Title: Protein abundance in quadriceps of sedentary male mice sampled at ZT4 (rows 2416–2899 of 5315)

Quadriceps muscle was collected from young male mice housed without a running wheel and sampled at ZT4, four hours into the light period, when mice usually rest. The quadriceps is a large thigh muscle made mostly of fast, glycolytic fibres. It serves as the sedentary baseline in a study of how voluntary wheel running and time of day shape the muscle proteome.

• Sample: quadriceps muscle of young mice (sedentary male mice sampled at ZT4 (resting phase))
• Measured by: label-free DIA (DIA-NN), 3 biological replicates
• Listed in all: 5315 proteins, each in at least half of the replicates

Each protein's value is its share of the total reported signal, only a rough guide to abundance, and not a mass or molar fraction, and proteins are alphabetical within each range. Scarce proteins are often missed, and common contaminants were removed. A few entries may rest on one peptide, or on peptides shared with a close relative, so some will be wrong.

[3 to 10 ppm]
Uncharacterized protein (3110040N11Rik); Multidrug resistance-associated protein 1 (Abcc1); ATP-binding cassette sub-family D member 2 (Abcd2); ATP-binding cassette sub-family F member 1 (Abcf1); Broad substrate specificity ATP-binding cassette transporter ABCG2 (Abcg2); ABI family member 3 binding protein (Abi3bp); Arf-GAP with coiled-coil, ANK repeat and PH domain-containing protein 2 (Acap2); Apoptotic chromatin condensation inducer in the nucleus (Acin1); Peroxisomal acyl-coenzyme A oxidase 3 (Acox3); Malonate--CoA ligase ACSF3, mitochondrial (Acsf3); Alpha-centractin (Actr1a); AarF domain containing kinase 5 (Adck5); Adenylate cyclase type 9 (Adcy9); Alpha-adducin (Add1); 2-aminoethanethiol dioxygenase (Ado); ADP-dependent glucokinase (Adpgk); ADP-ribosylhydrolase ARH3 (Adprs); Acylglycerol kinase, mitochondrial (Agk).
Alkyldihydroxyacetonephosphate synthase, peroxisomal (Agps); Angiotensinogen (Agt); AH receptor-interacting protein (Aip); Adenylate kinase 4, mitochondrial (Ak4); Adenylate kinase isoenzyme 5 (Ak5); Proline-rich AKT1 substrate 1 (Akt1s1); RAC-beta serine/threonine-protein kinase (Akt2); AKT-interacting protein (Aktip); Delta-aminolevulinic acid dehydratase (Alad); Cytosolic 10-formyltetrahydrofolate dehydrogenase (Aldh1l1); Dol-P-Glc:Glc(2)Man(9)GlcNAc(2)-PP-Dol alpha-1,2-glucosyltransferase (Alg10b); Dol-P-Man:Man(5)GlcNAc(2)-PP-Dol alpha-1,3-mannosyltransferase (Alg3); Dolichyl-phosphate beta-glucosyltransferase (Alg5); Alpha-ketoglutarate-dependent dioxygenase alkB homolog 3 (Alkbh3); Ankyrin 2, brain (Ank2); Ankyrin repeat domain-containing protein 17 (Ankrd17); Ankyrin repeat domain-containing protein 23 (Ankrd23); aldehyde oxidase (Aox1).
AP-1 complex subunit gamma-1 (Ap1g1); Apolipoprotein D (Apod); ADP-ribosylation factor 3 (Arf3/Arf1); ADP-ribosylation factor 4 (Arf4); ADP-ribosylation factor 6 (Arf6); ADP-ribosylation factor-like protein 3 (Arl3); Armadillo repeat-containing protein 6 (Armc6); Beta-arrestin-1 (Arrb1); Ankyrin repeat and SOCS box protein 11 (Asb11); Ankyrin repeat and SOCS box protein 4 (Asb4); Autophagy protein 5 (Atg5); Atlastin-3 (Atl3); Calcium-transporting ATPase (Atp2b4); V-type proton ATPase subunit C 1 (Atp6v1c1); V-type proton ATPase subunit F (Atp6v1f); BRCA2 and CDKN1A-interacting protein (Bccip); Dehydrogenase/reductase SDR family member 6 (Bdh2); Transcription factor BTF3 homolog 4 (Btf3l4).
Complement component C7 (C7); Complement component C8 beta chain (C8b); Complement component C9 (C9); Carbonic anhydrase 4 (Ca4); Caspase recruitment domain-containing protein 19 (Card19); Calcium-regulated heat stable protein 1 (Carhsp1); Carnosine synthase 1 (Carns1); Chromobox protein homolog 1 (Cbx1); Chromobox protein homolog 3 (Cbx3); Cell cycle and apoptosis regulator protein 2 (Ccar2); Copper chaperone for superoxide dismutase (Ccs); CD151 antigen (Cd151); Hematopoietic progenitor cell antigen CD34 (Cd34); ADP-ribosyl cyclase/cyclic ADP-ribose hydrolase 1 (Cd38); Complement component C1q receptor (Cd93); Complement factor H (Cfh); Complement factor I (Cfi); Putative glutathione-specific gamma-glutamylcyclotransferase 2 (Chac2).
Coiled-coil-helix-coiled-coil-helix domain-containing protein 7 (Chchd7); Rab proteins geranylgeranyltransferase component A 1 (Chm); Charged multivesicular body protein 1B1 (Chmp1b1); Charged multivesicular body protein 1B2 (Chmp1b2); Charged multivesicular body protein 2a (Chmp2a); Charged multivesicular body protein 5 (Chmp5); Calcineurin B homologous protein 1 (Chp1); Anamorsin (Ciapin1); Chloride intracellular channel protein (Clic5); Mitochondrial disaggregase (Clpb); Clathrin light chain (Clta); N-acylneuraminate cytidylyltransferase (Cmas); COX assembly mitochondrial protein 2 homolog (Cmc2); 2',3'-cyclic-nucleotide 3'-phosphodiesterase (Cnp); Cytochrome c oxidase assembly factor 7 (Coa7); Bifunctional coenzyme A synthase (Coasy); Collagen alpha-1(XIV) chain (Col14a1); Collagen type V alpha 3 chain (Col5a3).
Catechol O-methyltransferase domain-containing protein 1 (Comtd1); Coatomer subunit epsilon (Cope); Coatomer subunit zeta-2 (Copz2); Ubiquinone biosynthesis protein COQ4 homolog, mitochondrial (Coq4); Coronin-7 (Coro7); Cytochrome c oxidase assembly protein COX16 homolog, mitochondrial (Cox16); Cytochrome c oxidase assembly protein COX19 (Cox19); Oxygen-dependent coproporphyrinogen-III oxidase, mitochondrial (Cpox); Carnitine O-palmitoyltransferase 1, liver isoform (Cpt1a); Protein CREG1 (Creg1); Gamma-crystallin D (Crygd/Cryga/Cryge/…); Lambda-crystallin homolog (Cryl1); CTD nuclear envelope phosphatase 1 (Ctdnep1); Lysosomal protective protein (Ctsa); Copper homeostasis protein cutC homolog (Cutc); Neuferricin (Cyb5d2); Cytochrome P450, family 4, subfamily f, polypeptide 39 (Cyp4f39); UPF0462 protein C4orf33 homolog (D3Ertd751e).
Disabled homolog 2 (Dab2); Small ribosomal subunit protein mS29 (Dap3); DDB1- and CUL4-associated factor 11 (Dcaf11); Dynactin subunit 4 (Dctn4); Putative hydrolase DDAH2 (Ddah2); DENN domain-containing protein 4C (Dennd4c); Dehydrogenase/reductase SDR family member 7 (Dhrs7); Diablo IAP-binding mitochondrial protein (Diablo); H/ACA ribonucleoprotein complex subunit DKC1 (Dkc1); ATP synthase subunit s, mitochondrial (Dmac2l); DnaJ homolog subfamily C member 7 (Dnajc7); Deoxyribonuclease-1-like 1 (Dnase1l1); Deoxyhypusine hydroxylase (Dohh); Dolichol-phosphate mannosyltransferase subunit 1 (Dpm1); Dipeptidyl peptidase 9 (Dpp9); D-aminoacyl-tRNA deacylase 1 (Dtd1); Cytoplasmic dynein 1 light intermediate chain 2 (Dync1li2); Dual specificity tyrosine-phosphorylation-regulated kinase 1A (Dyrk1a).
Enoyl-CoA hydratase domain-containing protein 2, mitochondrial (Echdc2); Enoyl-CoA hydratase domain-containing protein 3, mitochondrial (Echdc3); Eukaryotic translation elongation factor 1 epsilon-1 (Eef1e1); Elongation factor-like GTPase 1 (Efl1); Eukaryotic translation initiation factor 1A, X-chromosomal (Eif1ax); Translation initiation factor eIF2B subunit delta (Eif2b4); Eukaryotic initiation factor 4A-III (Eif4a3); Zinc phosphodiesterase ELAC protein 2 (Elac2); ER membrane protein complex subunit 9 (Emc9); Ectonucleoside triphosphate diphosphohydrolase 1 (Entpd1); Band 4.1-like protein 2 (Epb41l2); Epsin-1 (Epn1); ELKS/Rab6-interacting/CAST family member 1 (Erc1); Exocyst complex component 2 (Exoc2); Exocyst complex component 4 (Exoc4); Exocyst complex component 7 (Exoc7); Protein FAM136A (Fam136a); Protein FAM98B (Fam98b).
FAST kinase domain-containing protein 2, mitochondrial (Fastkd2); rRNA 2'-O-methyltransferase fibrillarin (Fbl); Fibulin-5 (Fbln5); F-box only protein 6 (Fbxo6); FAD synthase (Flad1); Flavin-containing monooxygenase 1 (Fmo1); Dimethylaniline monooxygenase [N-oxide-forming] 2 (Fmo2); Ketosamine-3-kinase (Fn3krp); FSD1-like protein (Fsd1l); Ferritin (Ftl1); Alpha-ketoglutarate-dependent dioxygenase FTO (Fto); FUN14 domain-containing protein 1 (Fundc1); FYVE and coiled-coil domain-containing protein 1 (Fyco1); Galactose-1-phosphate uridylyltransferase (Galt); Glucosidase, alpha; neutral C (Ganc); Guanylate-binding protein 7 (Gbp7); Guanine deaminase (Gda); Glycerophosphodiester phosphodiesterase 1 (Gde1).
Lysophospholipase D GDPD1 (Gdpd1); Golgi to ER traffic protein 4 homolog (Get4); FAD-linked sulfhydryl oxidase ALR (Gfer); Gamma-glutamylaminecyclotransferase (Ggact); GH3 domain-containing protein (Ghdc); Growth hormone-inducible transmembrane protein (Ghitm); GTPase IMAP family member 4 (Gimap4); GIT ArfGAP 2 (Git2); Small ribosomal subunit protein eS10 (Gm49804); Guanine nucleotide-binding protein subunit alpha-11 (Gna11); Guanine nucleotide-binding protein G(I)/G(S)/G(O) subunit gamma-11 (Gng11); Golgin A3 (Golga3); Vesicle transport protein GOT1B (Golt1b); Golgi reassembly-stacking protein 2 (Gorasp2); Golgi SNAP receptor complex member 2 (Gosr2); GPI-anchor transamidase component GPAA1 (Gpaa1); Glypican-4 (Gpc4); Glycogen synthase kinase-3 alpha (Gsk3a).
Eukaryotic peptide chain release factor GTP-binding subunit ERF3B (Gspt2); Glutathione S-transferase Mu 4 (Gstm4); Glutathione S-transferase Mu 7 (Gstm7); GTP-binding protein 1 (Gtpbp1); Histocompatibility 13 (H13); Very-long-chain (3R)-3-hydroxyacyl-CoA dehydratase 3 (Hacd3); Holocytochrome c-type synthase (Hccs); Hepatoma-derived growth factor-related protein 2 (Hdgfl2); HIG1 domain family member 2A (Higd2a); Hemicentin-2 (Hmcn2); High mobility group nucleosome-binding domain-containing protein 3 (Hmgn3); Heme oxygenase 1 (Hmox1); Heterogeneous nuclear ribonucleoprotein H2 (Hnrnph2); Heterogeneous nuclear ribonucleoprotein Q (Hnrnpr); Inactive hydroxysteroid dehydrogenase-like protein 1 (Hsdl1); Interferon-induced transmembrane protein 3 (Ifitm3); Immunoglobulin-binding protein 1 (Igbp1); Inhibitor of nuclear factor kappa-B kinase subunit beta (Ikbkb).
Interleukin enhancer-binding factor 2 (Ilf2); Inhibitor of carbonic anhydrase (Inhca); Inositol polyphosphate 1-phosphatase (Inpp1); Importin-4 (Ipo4); Immunity-related GTPase family M protein 1 (Irgm1); Iron-sulfur cluster assembly 2 homolog, mitochondrial (Isca2); Integrin alpha-1 (Itga1); Inter-alpha-trypsin inhibitor heavy chain H1 (Itih1); Influenza virus NS1A-binding protein homolog (Ivns1abp); Calcium-activated potassium channel subunit alpha-1 (Kcnma1); ER lumen protein-retaining receptor 3 (Kdelr3); Far upstream element-binding protein 2 (Khsrp); Kinesin family member 1B (Kif1b); Plasma kallikrein (Klkb1); Kynurenine--oxoglutarate transaminase 1 (Kyat1); Plastin-2 (Lcp1); LEM domain-containing protein 2 (Lemd2); Hormone-sensitive lipase (Lipe).
Lectin, mannose-binding 2-like (Lman2l); Lipase maturation factor 2 (Lmf2); Leiomodin-2 (Lmod2); phosphatidate phosphatase (Lpin1); Lipoma-preferred partner homolog (Lpp); Leucine-rich HEV glycoprotein (Lrg1); Prolow-density lipoprotein receptor-related protein 1 (Lrp1); Leucine-rich repeat-containing protein 39 (Lrrc39); Leucine-rich repeat-containing protein 57 (Lrrc57); Leucine rich repeat (in FLII) interacting protein 1 (Lrrfip1); U6 snRNA-associated Sm-like protein LSm4 (Lsm4); U6 snRNA-associated Sm-like protein LSm6 (Lsm6); U6 snRNA-associated Sm-like protein LSm7 (Lsm7); Leucine-rich single-pass membrane protein 1 (Lsmem1); Lymphocyte specific 1 (Lsp1); Tyrosine-protein kinase (Lyn); LysM and putative peptidoglycan-binding domain-containing protein 1 (Lysmd1); Alpha-mannosidase 2C1 (Man2c1).
Microtubule-associated protein 6 (Map6); MAP7 domain-containing protein 1 (Map7d1); Stress-activated protein kinase JNK (Mapk8); Mitochondrial calcium uniporter regulator 1 (Mcur1); Melanoma inhibitory activity protein 2 (Mia2); Calcium uptake protein 2, mitochondrial (Micu2); Calcium uptake protein 3, mitochondrial (Micu3); E3 ubiquitin-protein ligase makorin-2 (Mkrn2); Myeloid leukemia factor 2 (Mlf2); Malonyl-CoA decarboxylase, mitochondrial (Mlycd); Mocs2; Mannosyl-oligosaccharide glucosidase (Mogs); Large ribosomal subunit protein uL15m (Mrpl15); Large ribosomal subunit protein uL2m (Mrpl2); Large ribosomal subunit protein uL23m (Mrpl23); Large ribosomal subunit protein bL28m (Mrpl28); Large ribosomal subunit protein mL37 (Mrpl37); Large ribosomal subunit protein mL38 (Mrpl38).
Large ribosomal subunit protein mL39 (Mrpl39); Large ribosomal subunit protein mL40 (Mrpl40); Large ribosomal subunit protein mL48 (Mrpl48); Large ribosomal subunit protein mL49 (Mrpl49); Large ribosomal subunit protein mL53 (Mrpl53); Large ribosomal subunit protein mL55 (Mrpl55); Large ribosomal subunit protein mL62 (Mrpl58); Small ribosomal subunit protein bS16m (Mrps16); Small ribosomal subunit protein uS2m (Mrps2); Small ribosomal subunit protein mS22 (Mrps22); Small ribosomal subunit protein uS3m (Mrps24); Small ribosomal subunit protein bS1m (Mrps28); Large ribosomal subunit protein mL65 (Mrps30); Small ribosomal subunit protein uS7m (Mrps7); RNA-binding protein Musashi homolog 2 (Msi2); NADH-ubiquinone oxidoreductase chain 2 (mt-Nd2); Major urinary protein 20 (Mup20); Myb-binding protein 1A (Mybbp1a).
Myosin-10 (Myh10); Myosin light chain kinase family, member 4 (Mylk4); N(alpha)-acetyltransferase 15, NatA auxiliary subunit (Naa15); NAD kinase 2, mitochondrial (Nadk2); Alpha-N-acetylgalactosaminidase (Naga); N-acylneuraminate-9-phosphatase (Nanp); Nicotinate phosphoribosyltransferase (Naprt); Cytoplasmic protein NCK2 (Nck2); Nck-associated protein 1 (Nckap1); NADH dehydrogenase [ubiquinone] 1 alpha subcomplex assembly factor 3 (Ndufaf3); Adaptin ear-binding coat-associated protein 1 (Necap1); Na(+)/H(+) exchange regulatory cofactor NHE-RF2 (Nherf2); Nucleolar protein 56 (Nop56); Nucleolar protein 58 (Nop58); RNA cytosine C(5)-methyltransferase NSUN2 (Nsun2); 5'(3')-deoxyribonucleotidase, cytosolic type (Nt5c); NudC domain-containing protein 2 (Nudcd2); NAD(P)H pyrophosphatase NUDT13, mitochondrial (Nudt13).
Nucleoporin 205 (Nup205); Nuclear pore glycoprotein p62 (Nup62); Nucleoredoxin (Nxn); Protein odr-4 homolog (Odr4); ORM1-like protein 2 (Ormdl2); Oxysterol-binding protein-related protein 11 (Osbpl11); Oxysterol-binding protein-related protein 2 (Osbpl2); Oxysterol-binding protein-related protein 6 (Osbpl6); N(6)-L-threonylcarbamoyladenine synthase (Osgep); Deubiquitinase OTUD6B (Otud6b); Polyadenylate-binding protein 1 (Pabpc1); Polyadenylate-binding protein-interacting protein 1 (Paip1); Serine/threonine-protein kinase PAK 2 (Pak2); Protein PBDC1 (Pbdc1); Purkinje cell protein 4-like protein 1 (Pcp4l1); Programmed cell death protein 10 (Pdcd10); 3-phosphoinositide-dependent protein kinase 1 (Pdpk1); Pyridoxal kinase (Pdxk).
Protein pelota homolog (Pelo); Peroxisomal membrane protein PEX14 (Pex14); Peroxisomal targeting signal 2 receptor (Pex7); Serine/threonine-protein phosphatase PGAM5, mitochondrial (Pgam5); Phosphopentomutase (Pgm2); Phosphoacetylglucosamine mutase (Pgm3); Pyridoxal phosphate phosphatase PHOSPHO2 (Phospho2); GPI-anchor transamidase component PIGS (Pigs); Peptidyl-prolyl cis-trans isomerase NIMA-interacting 4 (Pin4); Cytosolic phospholipase A2 epsilon (Pla2g4e); 1-phosphatidylinositol 4,5-bisphosphate phosphodiesterase beta-3 (Plcb3); Perilipin-1 (Plin1); Myelin proteolipid protein (Plp1); Xaa-Arg dipeptidase (Pm20d2); Probable thioesterase PNKD (Pnkd); Patatin-like phospholipase domain-containing protein 7 (Pnpla7); Pyridoxine-5'-phosphate oxidase (Pnpo); Podocalyxin (Podxl).
DNA-directed RNA polymerase II subunit RPB2 (Polr2b); Protein O-linked-mannose beta-1,4-N-acetylglucosaminyltransferase 2 (Pomgnt2); Popeye domain-containing protein 1 (Popdc1); Popeye domain-containing protein 2 (Popdc2); Periostin (Postn); Chemokine subfamily B Cys-X-Cys (Ppbp); Peptidyl-prolyl cis-trans isomerase E (Ppie); Peptidyl-prolyl cis-trans isomerase-like 1 (Ppil1); Protein phosphatase 1L (Ppm1l); Protein phosphatase 1 regulatory subunit 14B (Ppp1r14b); Serine/threonine-protein phosphatase 2A 56 kDa regulatory subunit beta isoform (Ppp2r5b); Serine/threonine-protein phosphatase 2A 56 kDa regulatory subunit (Ppp2r5d); Serine/threonine-protein phosphatase 2A 56 kDa regulatory subunit epsilon isoform (Ppp2r5e); Serine/threonine-protein phosphatase 6 regulatory subunit 2 (Ppp6r2); Serine/threonine-protein phosphatase 6 regulatory subunit 3 (Ppp6r3); Palmitoyl-protein thioesterase 1 (Ppt1); 5'-AMP-activated protein kinase subunit gamma-3 (Prkag3); Proline rich basic protein 1 (Prob1).
Pre-mRNA-processing factor 19 (Prpf19); Protein PRRC1 (Prrc1); Proteasome subunit alpha type-2 (Psma2); Proteasome subunit beta type-1 (Psmb1); Proteasome subunit beta type-2 (Psmb2); Proteasome assembly chaperone 1 (Psmg1); Proteasome assembly chaperone 2 (Psmg2); Polypyrimidine tract-binding protein 2 (Ptbp2); Small ribosomal subunit protein mS39 (Ptcd3); Protein tyrosine phosphatase type IVA 2 (Ptp4a2); Phosphatidylglycerophosphatase and protein-tyrosine phosphatase 1 (Ptpmt1); Tyrosine-protein phosphatase non-receptor type 23 (Ptpn23); Periodic tryptophan protein 1 homolog (Pwp1); Paxillin (Pxn); Partner of Y14 and mago (Pym1); Ras-related protein Rab-5C (Rab5c); RAF proto-oncogene serine/threonine-protein kinase (Raf1); Ran-binding protein 9 (Ranbp9).
Probable arginine--tRNA ligase, mitochondrial (Rars2); RNA-binding protein 25 (Rbm25); RNA-binding protein 8A (Rbm8a); RNA binding motif protein, X-linked-like-1 (Rbmxl1); GTP-binding protein Rheb (Rheb); Rho family-interacting cell polarization regulator 1 (Ripor1); Rho-associated protein kinase (Rock2); Ribulose-phosphate 3-epimerase (Rpe); Large ribosomal subunit protein eL42 (Rpl36a); Regulatory-associated protein of mTOR (Rptor); RUN and FYVE domain-containing protein 1 (Rufy1); Retinoic acid receptor RXR-beta (Rxrb); Scaffold attachment factor B1 (Safb); SAP domain-containing ribonucleoprotein (Sarnp); SAYSvFN domain-containing protein 1 (Saysd1); Myotubularin-related protein 5 (Sbf1); Secretory carrier-associated membrane protein 3 (Scamp3); Lysosome membrane protein 2 (Scarb2).
Sec1 family domain-containing protein 1 (Scfd1); Sodium channel regulatory subunit beta-1 (Scn1b); SCY1-like protein 2 (Scyl2); SEC23-interacting protein (Sec23ip); Protein transport protein Sec61 subunit alpha isoform 1 (Sec61a1); Semaphorin-3C (Sema3c); Selenide, water dikinase 2 (Sephs2); Septin-11 (Septin11); Protein SERAC1 (Serac1); Heparin cofactor 2 (Serpind1); Glia-derived nexin (Serpine2); Plasma protease C1 inhibitor (Serping1); Actin-histidine N-methyltransferase (Setd3); Splicing factor 1 (Sf1); Splicing factor 3B subunit 2 (Sf3b2); SH3 domain-binding glutamic acid-rich-like protein 3 (Sh3bgrl3); Endophilin-A2 (Sh3gl1); NAD-dependent protein deacetylase sirtuin-3 (Sirt3).
Superkiller complex protein 2 (Skic2); Tricarboxylate transport protein, mitochondrial (Slc25a1); Slc35a4; Amino acid transporter heavy chain SLC3A2 (Slc3a2); Choline transporter-like protein 1 (Slc44a1); Mothers against decapentaplegic homolog 4 (Smad4); Small integral membrane protein 20 (Smim20); Sphingomyelin phosphodiesterase 2 (Smpd2); Synaptosomal-associated protein (Snap23); SNARE-associated protein Snapin (Snapin); Alpha-synuclein (Snca); Gamma-synuclein (Sncg); Vacuolar-sorting protein SNF8 (Snf8); U1 small nuclear ribonucleoprotein C (Snrpc); Small nuclear ribonucleoprotein Sm D1 (Snrpd1); Small nuclear ribonucleoprotein Sm D2 (Snrpd2); Small nuclear ribonucleoprotein E (Snrpe); NHP2-like protein 1 (Snu13).
Sorting nexin 12 (Snx12); Extracellular superoxide dismutase [Cu-Zn] (Sod3); Sorbin and SH3 domain containing 1 (Sorbs1); Signal peptidase complex subunit 2 (Spcs2); Signal recognition particle 9 kDa protein (Srp9); Serine/arginine-rich splicing factor 10 (Srsf10); RNA polymerase II subunit A C-terminal domain phosphatase SSU72 (Ssu72); Stromal interaction molecule 2 (Stim2); Striatin-interacting protein 1 (Strip1); Syntaxin-12 (Stx12); Syntaxin-8 (Stx8); Serine/threonine/tyrosine-interacting protein (Styx); Transcription elongation factor SPT5 (Supt5h); Nesprin-1 (Syne1); Synaptogyrin-1 (Syngr1); TGF-beta-activated kinase 1 and MAP3K7-binding protein 1 (Tab1); TAF15 RNA polymerase II, TATA box binding protein (TBP)-associated factor (Taf15); FAST kinase domain-containing protein 4 (Tbrg4).
Transcription elongation factor A protein 1 (Tcea1); Transcription factor EB (Tfeb); Transferrin receptor protein 1 (Tfrc); Thrombospondin-1 (Thbs1); Mitochondrial import inner membrane translocase subunit Tim17-A (Timm17a); Bax inhibitor 1 (Tmbim6); Transmembrane protein 161A (Tmem161a); Transmembrane protein 182 (Tmem182); Transmembrane protein 223 (Tmem223); Transmembrane protein 256 (Tmem256); Transmembrane protein 41B (Tmem41b); Tropomodulin-3 (Tmod3); Mitochondrial import receptor subunit TOM20 homolog (Tomm20); Mitochondrial import receptor subunit TOM5 homolog (Tomm5); DNA topoisomerase 2-beta (Top2b); Torsin-1A-interacting protein 2 (Tor1aip2); Torsin-1B (Tor1b); Tumor protein D52 (Tpd52).
Tubulin polymerization-promoting protein (Tppp); Trafficking protein particle complex subunit 4 (Trappc4); TRIO and F-actin-binding protein (Triobp); tRNA methyltransferase 10 homolog C (Trmt10c); Multifunctional methyltransferase subunit TRM112-like protein (Trmt112); Translocator protein (Tspo); Gamma-tubulin complex component 2 (Tubgcp2); Uveal autoantigen with coiled-coil domains and ankyrin repeats (Uaca); SUMO-activating enzyme subunit 2 (Uba2); Ubiquitin-associated protein 2 (Ubap2); (E3-independent) E2 ubiquitin-conjugating enzyme UBE2O (Ube2o); Ubiquitin-like protein 4A (Ubl4a); Regulator of nonsense transcripts 2 (Upf2); Ubiquinol-cytochrome c reductase complex assembly factor 2 (Uqcc2); Ubiquinol-cytochrome c reductase complex assembly factor 5 (Uqcc5); Uroporphyrinogen decarboxylase (Urod); Ubiquitin carboxyl-terminal hydrolase 7 (Usp7); Versican core protein (Vcan).
Very low-density lipoprotein receptor (Vldlr); Vacuolar protein sorting-associated protein 26B (Vps26b); Vacuolar protein sorting-associated protein 37C (Vps37c); Vacuolar protein sorting-associated protein 4B (Vps4b); von Willebrand factor A domain-containing protein 1 (Vwa1); WD repeat-containing protein 37 (Wdr37); WD repeat-containing protein 41 (Wdr41); Methylosome protein WDR77 (Wdr77); Serine/threonine-protein kinase WNK1 (Wnk1); NEDD4-like E3 ubiquitin-protein ligase WWP1 (Wwp1); Exportin-7 (Xpo7); Tyrosine--tRNA ligase, mitochondrial (Yars2); ATP-dependent zinc metalloprotease YME1L1 (Yme1l1); Zinc finger CCCH domain-containing protein 15 (Zc3h15); AN1-type zinc finger protein 1 (Zfand1); Zyxin (Zyx).